Title: ushA (D5AN57_RHOCB 5-nucleotidase) in Rhodobacter capsulatus [D5AN57]

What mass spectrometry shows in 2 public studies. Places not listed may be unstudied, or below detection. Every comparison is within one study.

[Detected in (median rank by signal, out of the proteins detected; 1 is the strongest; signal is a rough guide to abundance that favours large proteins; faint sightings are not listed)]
cultured cells — #580 of 2000 (1 study)

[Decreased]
Rhodobacter capsulatus cells grown phototrophically in RCV minimal medium with serine; mopA mopB double deletion vs wild type, with 10 µM molybdate: 1.8x (n=3)
Rhodobacter capsulatus SB1003 cells grown semi-aerobically and heterotrophically in minimal medium; copper chelator bathocuproine sulfonate (5 mM) vs copper-sufficient control: 1.6x (n=3)